Deoxyribonuclease-1-like 1 (Dnase1l1) in Mus musculus [Q9D7J6]

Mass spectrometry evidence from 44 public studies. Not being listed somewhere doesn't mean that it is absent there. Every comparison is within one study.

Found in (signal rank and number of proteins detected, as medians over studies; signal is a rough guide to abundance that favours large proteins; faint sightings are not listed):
- skeletal muscle fibers; #840 of 1800 (1 study)
- T cells; #2200 of 7400 (1 study)
- blood myeloid cells; #2100 of 6000 (1 study)
- skeletal muscle; #1900 of 3600 (5 studies, 1400 to 2900)
- quadriceps muscle; #2100 of 4200 (2 studies, 1500 to 2600)
- gastrocnemius muscle; #2200 of 4100 (3 studies, 1400 to 2300)
- preosteoclasts; #2700 of 5600 (1 study)
- gonadal white adipocytes; #3200 of 7600 (1 study)
- tibialis anterior muscle; #2100 of 3000 (1 study)
- liver-recruited macrophages; #2600 of 4600 (1 study)
- nucleus pulposus; #2700 of 4300 (1 study)
- soleus muscle; #2900 of 4900 (2 studies)
- cultured microglia; #3600 of 7000 (1 study)
- peritoneal macrophages; #3700 of 6800 (1 study)
- mast cells; #3700 of 6600 (1 study)
- bone marrow-derived macrophages; #3600 of 6300 (6 studies, 1800 to 5300)
- kidney glomerulus; #4400 of 8800 (1 study)
- glomeruli; #4900 of 9700 (1 study)
- IMG microglial cells; #4400 of 7700 (2 studies, 4100 to 4700)
- visceral adipose tissue; #4900 of 8700 (1 study)
- subcutaneous adipose tissue; #5000 of 8700 (1 study)
- spinal cord macrophages; #5300 of 8400 (1 study)

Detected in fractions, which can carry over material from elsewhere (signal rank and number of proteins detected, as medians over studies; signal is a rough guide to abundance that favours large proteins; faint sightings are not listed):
- bone marrow-derived macrophages, phagosomes; #630 of 2100 (1 study)
- brain endothelial cells, extracellular vesicles; #1200 of 4900 (1 study)

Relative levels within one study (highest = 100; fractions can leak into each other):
- cultured microglia 100, BV-2 cells 10
- skeletal muscle 100, lung 36, gonadal adipose tissue 27, subcutaneous white adipose tissue 25, down to spleen 21
- fractions of 4T1 cells: small extracellular vesicles 100, 2800 g pellet 95, large extracellular vesicles 62, motile vesicles 21, down to blebbisomes 15

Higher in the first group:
- 8 weeks high-fat diet vs 8 weeks regular chow, in epididymal visceral white adipose tissue of mice: quantified only in HFD 8 wk (n=5)
- 4 weeks high-fat diet then 4 weeks chow vs 8 weeks regular chow, in epididymal visceral white adipose tissue of mice: quantified only in HFD then chow (n=5)
- day 4 neutrophils vs day 0 progenitors, control cells, in neutrophils differentiated from mouse Hoxb8 cells for 4 days vs mouse Hoxb8 cell-derived progenitors, before differentiation: quantified only in d4 control (n=3)
- GCN2iB vs DMSO, in normal arginine medium, in mouse MBEC4 brain microvascular endothelial cells: 2-fold (n=3)

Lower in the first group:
- LPS (10 ng/ml, 24 h) vs untreated, in bone marrow-derived macrophages differentiated in vitro with M-CSF from C57BL/6J mice: 1.8-fold (n=4)
- COX10 knockout vs wild type, in gastrocnemius muscle of adult male mice: 4.4-fold (n=3)
- LPS (24 h) vs untreated, in wild type cells, in immortalized adult-derived mouse microglial (IMG) cells: 2.7-fold (n=3)
- LPS (24 h) vs untreated, in Kdm5b knockout cells, in immortalized adult-derived mouse microglial (IMG) cells: 2-fold (n=3)
- Mycobacterium tuberculosis infection (MOI 5, 24 h) vs uninfected, in J774.2 mouse macrophage cells: 1.6-fold (n=3)
- Coxiella burnetii infection vs uninfected, in extracellular vesicles from J774 mouse macrophage cultures: 3.5-fold
- LPS (100 ng/ml, 24 h) vs untrained, in macrophages differentiated in culture from mouse Hoxb8 progenitors with M-CSF: 1.6-fold (n=4)
- poly(I:C) (10 µg/ml, 24 h) vs untrained, in macrophages differentiated in culture from mouse Hoxb8 progenitors with M-CSF: 2.1-fold (n=4)

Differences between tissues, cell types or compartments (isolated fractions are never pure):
- MoVes vs small EVs, in extracellular vesicles from mouse 4T1 breast cancer cells: 4.2-fold lower (n=3)
- MoVes vs large EVs, in extracellular vesicles from mouse 4T1 breast cancer cells: 3.3-fold lower (n=3)